== Orc5 (Origin recognition complex subunit 5), Drosophila melanogaster ==

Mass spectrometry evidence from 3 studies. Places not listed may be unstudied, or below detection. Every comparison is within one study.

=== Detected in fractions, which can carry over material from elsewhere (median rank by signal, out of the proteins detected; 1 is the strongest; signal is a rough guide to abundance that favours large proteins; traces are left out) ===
embryo, nucleus [#750 of 3600 (1 study)]

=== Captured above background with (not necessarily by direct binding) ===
ORC2-GFP pull-down vs Oregon R control pull-down, in anti-GFP pull-downs from embryos of Drosophila melanogaster: quantified only in ORC2-GFP (n=3)
hangover-GFP anti-GFP IP vs untagged control anti-GFP IP, in nuclear extracts of Drosophila S2 cells: quantified only in hangover-GFP IP (n=3)